## Centrosomal protein 20 (Cep20), Mus musculus

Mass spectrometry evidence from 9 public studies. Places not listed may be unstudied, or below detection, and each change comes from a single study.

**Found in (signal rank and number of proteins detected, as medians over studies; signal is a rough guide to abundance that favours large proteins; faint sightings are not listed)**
* neural progenitor cells [#3100 of 6300 (1 study)]

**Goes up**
* medium from Atg7 knockout adipocytes vs medium from wild type adipocytes, both on high-fat diet — medium conditioned for 24 h by gonadal white adipose tissue adipocytes from high-fat-diet-fed mice — 1.6× (n=4)
* Tmed6 knockdown vs control — mouse MIN6 pancreatic beta-cells — 2.1× (n=4)
* early pachytene vs zygotene spermatocytes — sorted male germ cells from mouse testis — 2.5× (n=3)

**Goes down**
* CD3/CD28 stimulation for 48 h vs not stimulated, Foxk1 knockout — CD8+ T cells from wild-type mice — 2.8× (n=4)
* wild-type Citrobacter rodentium infection vs uninfected — intestinal epithelial cells isolated from the colon of mice — 1.9× (n=2)
* IgE, IL-4 and IL-33 vs untreated — cultured primary mouse mast cells — 1.5× (n=4)
* cerulein-induced acute pancreatitis vs sham — pancreas of mice — 1.6× (n=6)
* Stra8-Cre Rnu11 (U11 snRNA) knockout vs control — testes of postnatal day 14 mice — 1.9× (n=3)